**Caenorhabditis elegans CELE_W04C9.2 (MICOS complex subunit MIC13)**

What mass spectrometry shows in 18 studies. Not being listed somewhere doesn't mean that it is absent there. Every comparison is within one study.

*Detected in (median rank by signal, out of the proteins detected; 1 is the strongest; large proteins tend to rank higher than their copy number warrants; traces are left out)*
whole animal	no. 1100 of 5200 (2 studies, 1100 to 1200)
intestine	no. 980 of 2100 (1 study)
L4 larva	no. 960 of 1700 (1 study)
dauer larva	no. 1400 of 3100 (1 study)
adult worm	no. 1200 of 2100 (1 study)
gonad	no. 1300 of 2500 (1 study)
whole organism	no. 1900 of 4500 (5 studies, 1400 to 3500)
whole body	no. 2100 of 5100 (4 studies, 1400 to 2600)
larva	no. 1700 of 3300 (1 study)
young adult	no. 2300 of 5200 (2 studies, 2300 to 2400)

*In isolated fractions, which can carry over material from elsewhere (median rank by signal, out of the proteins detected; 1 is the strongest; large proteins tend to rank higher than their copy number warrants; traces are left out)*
whole animal, polysomes	no. 640 of 2900 (1 study)

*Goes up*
whole adult C. elegans worms | daf-2(e1370) vs wild type, both at day 15 of adulthood | 1.8x (n=4)

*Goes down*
single whole adult Caenorhabditis elegans worms | adult day 5 vs adult day 1 | 1.9x (n=11)
whole adult C. elegans worms | day 15 vs day 1 of adulthood, wild type | 2x (n=4)

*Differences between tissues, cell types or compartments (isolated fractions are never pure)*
Caenorhabditis elegans | gonad vs intestine, single-worm tissue | 1.9x lower (n=6)
Caenorhabditis elegans | gonad vs intestine, tissue pooled from five worms | 2x lower (n=4)
Caenorhabditis elegans | gonad vs intestine | 2.1x lower (n=3)